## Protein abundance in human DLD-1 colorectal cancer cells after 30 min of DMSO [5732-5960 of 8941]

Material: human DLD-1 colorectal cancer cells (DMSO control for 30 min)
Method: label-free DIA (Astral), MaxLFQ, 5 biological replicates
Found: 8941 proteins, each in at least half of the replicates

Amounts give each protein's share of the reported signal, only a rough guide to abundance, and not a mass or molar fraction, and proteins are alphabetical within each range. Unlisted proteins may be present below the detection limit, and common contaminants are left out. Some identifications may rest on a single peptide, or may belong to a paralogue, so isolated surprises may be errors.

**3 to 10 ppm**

| symbol | accession | protein |
| --- | --- | --- |
| AAK1 | Q2M2I8 | AP2-associated protein kinase 1 |
| ABHD6 | Q9BV23 | Monoacylglycerol lipase ABHD6 |
| ACBD7 | Q8N6N7 | Acyl-CoA-binding domain-containing protein 7 |
| ACD | Q96AP0 | Adrenocortical dysplasia protein homolog |
| ACTMAP | Q5BKX5 | Actin maturation protease |
| ADAM15 | Q13444 | Disintegrin and metalloproteinase domain-containing protein 15 |
| ADAT2 | Q7Z6V5 | tRNA-specific adenosine deaminase 2 |
| AGAP3 | Q96P47 | Arf-GAP with GTPase, ANK repeat and PH domain-containing protein 3 |
| ANKRD13A | Q8IZ07 | Ankyrin repeat domain-containing protein 13A |
| AP3M2 | P53677 | AP-3 complex subunit mu-2 |
| APPL2 | Q8NEU8 | DCC-interacting protein 13-beta |
| ARFRP1 | Q13795 | ADP-ribosylation factor-related protein 1 |
| ARHGAP10 | A1A4S6 | Rho GTPase-activating protein 10 |
| ARHGAP45 | Q92619 | Rho GTPase-activating protein 45 |
| ARHGAP8 | P85298 | Rho GTPase-activating protein 8 |
| ARHGEF28 | Q8N1W1 | Rho guanine nucleotide exchange factor 28 |
| ARL5B | Q96KC2 | ADP-ribosylation factor-like protein 5B |
| ARSD | P51689 | Arylsulfatase D |
| ATP11A | P98196 | Phospholipid-transporting ATPase IH |
| B3GNT2 | Q9NY97 | N-acetyllactosaminide beta-1,3-N-acetylglucosaminyltransferase 2 |
| BBLN | Q9BUW7 | Bublin coiled-coil protein |
| BIRC5 | O15392 | Baculoviral IAP repeat-containing protein 5 |
| BNIP2 | Q12982 | BCL2/adenovirus E1B 19 kDa protein-interacting protein 2 |
| BRF1 | Q92994 | Transcription factor IIIB 90 kDa subunit |
| C1GALT1 | Q9NS00 | Glycoprotein-N-acetylgalactosamine 3-beta-galactosyltransferase 1 |
| C1orf50 | Q9BV19 | Uncharacterized protein C1orf50 |
| C9orf62 | Q8N4C0 | Putative uncharacterized protein C9orf62 |
| CAAP1 | Q9H8G2 | Caspase activity and apoptosis inhibitor 1 |
| CADM4 | Q8NFZ8 | Cell adhesion molecule 4 |
| CARD19 | Q96LW7 | Caspase recruitment domain-containing protein 19 |
| CAV2 | P51636 | Caveolin-2 |
| CBX4 | O00257 | E3 SUMO-protein ligase CBX4 |
| CCDC85C | A6NKD9 | Coiled-coil domain-containing protein 85C |
| CCDC88C | Q9P219 | Protein Daple |
| CDC45 | O75419 | Cell division control protein 45 homolog |
| CDCA5 | Q96FF9 | Sororin |
| CDK17 | Q00537 | Cyclin-dependent kinase 17 |
| CDKN1B | P46527 | Cyclin-dependent kinase inhibitor 1B |
| CEP44 | Q9C0F1 | Centrosomal protein of 44 kDa |
| CGAS | Q8N884 | Cyclic GMP-AMP synthase |
| CHML | P26374 | Rab proteins geranylgeranyltransferase component A 2 |
| CKB | P12277 | Creatine kinase B-type |
| CLYBL | Q8N0X4 | Citramalyl-CoA lyase, mitochondrial |
| CMIP | Q8IY22 | C-Maf-inducing protein |
| CNNM4 | Q6P4Q7 | Metal transporter CNNM4 |
| CNOT8 | Q9UFF9 | CCR4-NOT transcription complex subunit 8 |
| COL5A1 | P20908 | Collagen alpha-1(V) chain |
| CROCC | Q5TZA2 | Rootletin |
| CWC25 | Q9NXE8 | Pre-mRNA-splicing factor CWC25 homolog |
| CWF19L2 | Q2TBE0 | CWF19-like protein 2 |
| DCAF6 | Q58WW2 | DDB1- and CUL4-associated factor 6 |
| DENND2B | P78524 | DENN domain-containing protein 2B |
| DENND6A | Q8IWF6 | Protein DENND6A |
| DGKE | P52429 | Diacylglycerol kinase epsilon |
| DLG5 | Q8TDM6 | Disks large homolog 5 |
| DOCK9 | Q9BZ29 | Dedicator of cytokinesis protein 9 |
| DPYSL3 | Q14195 | Dihydropyrimidinase-related protein 3 |
| DTD2 | Q96FN9 | D-aminoacyl-tRNA deacylase 2 |
| EIF5A2 | Q9GZV4 | Eukaryotic translation initiation factor 5A-2 |
| EPHB2 | P29323 | Ephrin type-B receptor 2 |
| EPHX4 | Q8IUS5 | Epoxide hydrolase 4 |
| EPOP | A6NHQ4 | Elongin BC and Polycomb repressive complex 2-associated protein |
| EVI5 | O60447 | Ecotropic viral integration site 5 protein homolog |
| FAM98C | Q17RN3 | Protein FAM98C |
| FBXO4 | Q9UKT5 | F-box only protein 4 |
| FDX2 | Q6P4F2 | Ferredoxin-2, mitochondrial |
| FIG4 | Q92562 | Polyphosphoinositide phosphatase |
| FIGNL1 | Q6PIW4 | Fidgetin-like protein 1 |
| FUNDC1 | Q8IVP5 | FUN14 domain-containing protein 1 |
| FXYD5 | Q96DB9 | FXYD domain-containing ion transport regulator 5 |
| GAL3ST2 | Q9H3Q3 | Galactose-3-O-sulfotransferase 2 |
| GALC | P54803 | Galactocerebrosidase |
| GATAD1 | Q8WUU5 | GATA zinc finger domain-containing protein 1 |
| GHDC | Q8N2G8 | GH3 domain-containing protein |
| GLE1 | Q53GS7 | mRNA export factor GLE1 |
| GMIP | Q9P107 | GEM-interacting protein |
| GMNN | O75496 | Geminin |
| GPRC5A | Q8NFJ5 | Retinoic acid-induced protein 3 |
| GPS2 | Q13227 | G protein pathway suppressor 2 |
| GSTM1 | P09488 | Glutathione S-transferase Mu 1 |
| GZF1 | Q9H116 | GDNF-inducible zinc finger protein 1 |
| HAUS4 | Q9H6D7 | HAUS augmin-like complex subunit 4 |
| HEATR6 | Q6AI08 | HEAT repeat-containing protein 6 |
| HERC5 | Q9UII4 | E3 ISG15--protein ligase HERC5 |
| HIF1AN | Q9NWT6 | Hypoxia-inducible factor 1-alpha inhibitor |
| HIRIP3 | Q9BW71 | HIRA-interacting protein 3 |
| IFIH1 | Q9BYX4 | Interferon-induced helicase C domain-containing protein 1 |
| IFRD2 | Q12894 | Interferon-related developmental regulator 2 |
| IFT22 | Q9H7X7 | Intraflagellar transport protein 22 homolog |
| IFT81 | Q8WYA0 | Intraflagellar transport protein 81 homolog |
| IKBKG | Q9Y6K9 | NF-kappa-B essential modulator |
| INO80C | Q6PI98 | INO80 complex subunit C |
| INPP5K | Q9BT40 | Inositol polyphosphate 5-phosphatase K |
| KIF14 | Q15058 | Kinesin-like protein KIF14 |
| KLHL11 | Q9NVR0 | Kelch-like protein 11 |
| KLHL9 | Q9P2J3 | Kelch-like protein 9 |
| LAMB3 | Q13751 | Laminin subunit beta-3 |
| LAMC2 | Q13753 | Laminin subunit gamma-2 |
| LIN52 | Q52LA3 | Protein lin-52 homolog |
| LIPE | Q05469 | Hormone-sensitive lipase |
| LMCD1 | Q9NZU5 | LIM and cysteine-rich domains protein 1 |
| LPCAT3 | Q6P1A2 | Lysophospholipid acyltransferase 5 |
| LPGAT1 | Q92604 | Acyl-CoA:lysophosphatidylglycerol acyltransferase 1 |
| LRP10 | Q7Z4F1 | Low-density lipoprotein receptor-related protein 10 |
| LRRIQ3 | A6PVS8 | Leucine-rich repeat and IQ domain-containing protein 3 |
| MAP3K5 | Q99683 | Mitogen-activated protein kinase kinase kinase 5 |
| MB21D2 | Q8IYB1 | Nucleotidyltransferase MB21D2 |
| MCRS1 | Q96EZ8 | Microspherule protein 1 |
| MCUB | Q9NWR8 | Calcium uniporter regulatory subunit MCUb, mitochondrial |
| MELTF | P08582 | Melanotransferrin |
| MEST | Q5EB52 | Mesoderm-specific transcript homolog protein |
| MFF | Q9GZY8 | Mitochondrial fission factor |
| MGA | Q8IWI9 | MAX gene-associated protein |
| MINDY3 | Q9H8M7 | Ubiquitin carboxyl-terminal hydrolase MINDY-3 |
| MINK1 | Q8N4C8 | Misshapen-like kinase 1 |
| MLXIPL | Q9NP71 | Carbohydrate-responsive element-binding protein |
| MOB2 | Q70IA6 | MOB kinase activator 2 |
| MSANTD2 | Q6P1R3 | Myb/SANT-like DNA-binding domain-containing protein 2 |
| MTFR1L | Q9H019 | Mitochondrial fission regulator 1-like |
| MTM1 | Q13496 | Myotubularin |
| MYCBP2 | O75592 | E3 ubiquitin-protein ligase MYCBP2 |
| MYO3B | Q8WXR4 | Myosin-IIIb |
| NAAA | Q02083 | N-acylethanolamine-hydrolyzing acid amidase |
| NCK2 | O43639 | Cytoplasmic protein NCK2 |
| NCKIPSD | Q9NZQ3 | NCK-interacting protein with SH3 domain |
| NCOA3 | Q9Y6Q9 | Nuclear receptor coactivator 3 |
| NDUFAF5 | Q5TEU4 | Arginine-hydroxylase NDUFAF5, mitochondrial |
| NDUFAF6 | Q330K2 | NADH dehydrogenase (ubiquinone) complex I, assembly factor 6 |
| NDUFB2 | O95178 | NADH dehydrogenase [ubiquinone] 1 beta subcomplex subunit 2, mitochondrial |
| NEBL | O76041 | Nebulette |
| NFRKB | Q6P4R8 | Nuclear factor related to kappa-B-binding protein |
| NMES1 | Q9C002 | Normal mucosa of esophagus-specific gene 1 protein |
| NUFIP1 | Q9UHK0 | FMR1-interacting protein NUFIP1 |
| ODF2 | Q5BJF6 | Outer dense fiber protein 2 |
| OPA3 | Q9H6K4 | Optic atrophy 3 protein |
| OSBPL1A | Q9BXW6 | Oxysterol-binding protein-related protein 1 |
| PAK6 | Q9NQU5 | Serine/threonine-protein kinase PAK 6 |
| PAXIP1 | Q6ZW49 | PAX-interacting protein 1 |
| PDSS2 | Q86YH6 | All trans-polyprenyl-diphosphate synthase PDSS2 |
| PFKFB4 | Q16877 | 6-phosphofructo-2-kinase/fructose-2,6-bisphosphatase 4 |
| PHYH | O14832 | Phytanoyl-CoA dioxygenase, peroxisomal |
| PHYKPL | Q8IUZ5 | 5-phosphohydroxy-L-lysine phospho-lyase |
| PIAS2 | O75928 | E3 SUMO-protein ligase PIAS2 |
| PIK3CA | P42336 | Phosphatidylinositol 4,5-bisphosphate 3-kinase catalytic subunit alpha isoform |
| PIK3CB | P42338 | Phosphatidylinositol 4,5-bisphosphate 3-kinase catalytic subunit beta isoform |
| PKD2 | Q13563 | Polycystin-2 |
| PKIG | Q9Y2B9 | cAMP-dependent protein kinase inhibitor gamma |
| PLEK2 | Q9NYT0 | Pleckstrin-2 |
| PLEKHA1 | Q9HB21 | Pleckstrin homology domain-containing family A member 1 |
| PLEKHG3 | A1L390 | Pleckstrin homology domain-containing family G member 3 |
| PNKD | Q8N490 | Probable thioesterase PNKD |
| PNMA2 | Q9UL42 | Paraneoplastic antigen Ma2 |
| POLR1F | Q3B726 | DNA-directed RNA polymerase I subunit RPA43 |
| PPP2R2D | Q66LE6 | Serine/threonine-protein phosphatase 2A 55 kDa regulatory subunit B delta isoform |
| PPP4R3B | Q5MIZ7 | Serine/threonine-protein phosphatase 4 regulatory subunit 3B |
| PRKAB2 | O43741 | 5'-AMP-activated protein kinase subunit beta-2 |
| PRMT6 | Q96LA8 | Protein arginine N-methyltransferase 6 |
| PSTPIP2 | Q9H939 | Proline-serine-threonine phosphatase-interacting protein 2 |
| PYROXD1 | Q8WU10 | Pyridine nucleotide-disulfide oxidoreductase domain-containing protein 1 |
| QKI | Q96PU8 | KH domain-containing RNA-binding protein QKI |
| R3HCC1 | Q9Y3T6 | R3H and coiled-coil domain-containing protein 1 |
| RAB3IL1 | Q8TBN0 | Guanine nucleotide exchange factor for Rab-3A |
| RABL2B | Q9UNT1 | Rab-like protein 2B |
| RAI1 | Q7Z5J4 | Retinoic acid-induced protein 1 |
| RBCK1 | Q9BYM8 | RanBP-type and C3HC4-type zinc finger-containing protein 1 |
| RHOBTB3 | O94955 | Rho-related BTB domain-containing protein 3 |
| RINT1 | Q6NUQ1 | RAD50-interacting protein 1 |
| RPAIN | Q86UA6 | RPA-interacting protein |
| RPGRIP1L | Q68CZ1 | Protein fantom |
| RUNX2 | Q13950 | Runt-related transcription factor 2 |
| RUSF1 | Q96GQ5 | RUS family member 1 |
| S100A3 | P33764 | Protein S100-A3 |
| SAMD1 | Q6SPF0 | Sterile alpha motif domain-containing protein 1 |
| SCML2 | Q9UQR0 | Sex comb on midleg-like protein 2 |
| SECTM1 | Q8WVN6 | Secreted and transmembrane protein 1 |
| SEMA4D | Q92854 | Semaphorin-4D |
| SERPINE1 | P05121 | Plasminogen activator inhibitor 1 |
| SETDB1 | Q15047 | Histone-lysine N-methyltransferase SETDB1 |
| SFT2D3 | Q587I9 | Vesicle transport protein SFT2C |
| SGCB | Q16585 | Beta-sarcoglycan |
| SLC17A5 | Q9NRA2 | Sialin |
| SLC30A9 | Q6PML9 | Proton-coupled zinc antiporter SLC30A9, mitochondrial |
| SLC38A10 | Q9HBR0 | Solute carrier family 38 member 10 |
| SLC52A2 | Q9HAB3 | Solute carrier family 52, riboflavin transporter, member 2 |
| SLC5A3 | P53794 | Sodium/myo-inositol cotransporter |
| SMAP2 | Q8WU79 | Stromal membrane-associated protein 2 |
| SNUPN | O95149 | Snurportin-1 |
| TAF5L | O75529 | TAF5-like RNA polymerase II p300/CBP-associated factor-associated factor 65 kDa subunit 5L |
| TAF6L | Q9Y6J9 | TAF6-like RNA polymerase II p300/CBP-associated factor-associated factor 65 kDa subunit 6L |
| TBC1D25 | Q3MII6 | TBC1 domain family member 25 |
| TCEAL3 | Q969E4 | Transcription elongation factor A protein-like 3 |
| TERF2 | Q15554 | Telomeric repeat-binding factor 2 |
| TGFBR3 | Q03167 | Transforming growth factor beta receptor type 3 |
| TLCD4 | Q96MV1 | TLC domain-containing protein 4 |
| TMEM115 | Q12893 | Transmembrane protein 115 |
| TMEM120B | A0PK00 | Transmembrane protein 120B |
| TMEM184C | Q9NVA4 | Transmembrane protein 184C |
| TMEM259 | Q4ZIN3 | Membralin |
| TMEM51 | Q9NW97 | Transmembrane protein 51 |
| TOPBP1 | Q92547 | DNA topoisomerase 2-binding protein 1 |
| TPRN | Q4KMQ1 | Taperin |
| TRAM2 | Q15035 | Translocating chain-associated membrane protein 2 |
| TRIM4 | Q9C037 | E3 ubiquitin-protein ligase TRIM4 |
| TRIM44 | Q96DX7 | Tripartite motif-containing protein 44 |
| TRIO | O75962 | Triple functional domain protein |
| TRMT13 | Q9NUP7 | tRNA:m(4)X modification enzyme TRM13 homolog |
| TSC1 | Q92574 | Hamartin |
| TTL | Q8NG68 | Tubulin--tyrosine ligase |
| TTPAL | Q9BTX7 | Alpha-tocopherol transfer protein-like |
| TYW5 | A2RUC4 | tRNA wybutosine-synthesizing protein 5 |
| UCKL1 | Q9NWZ5 | Uridine-cytidine kinase-like 1 |
| UGGT2 | Q9NYU1 | UDP-glucose:glycoprotein glucosyltransferase 2 |
| USP11 | P51784 | Ubiquitin carboxyl-terminal hydrolase 11 |
| VLDLR | P98155 | Very low-density lipoprotein receptor |
| VPS39 | Q96JC1 | Vam6/Vps39-like protein |
| WDFY3 | Q8IZQ1 | WD repeat and FYVE domain-containing protein 3 |
| WDR45 | Q9Y484 | WD repeat domain phosphoinositide-interacting protein 4 |
| WDR45B | Q5MNZ6 | WD repeat domain phosphoinositide-interacting protein 3 |
| WRAP73 | Q9P2S5 | WD repeat-containing protein WRAP73 |
| YAE1 | Q9NRH1 | Protein YAE1 homolog |
| YPEL5 | P62699 | Protein yippee-like 5 |
| ZBTB11 | O95625 | Zinc finger and BTB domain-containing protein 11 |
| ZFYVE26 | Q68DK2 | Zinc finger FYVE domain-containing protein 26 |
| ZMYND11 | Q15326 | Zinc finger MYND domain-containing protein 11 |
| ZNF217 | O75362 | Zinc finger protein 217 |
| ZNF318 | Q5VUA4 | Zinc finger protein 318 |
| ZNF579 | Q8NAF0 | Zinc finger protein 579 |
| ZNF687 | Q8N1G0 | Zinc finger protein 687 |
| ZNG1F | Q4V339 | Zinc-regulated GTPase metalloprotein activator 1F |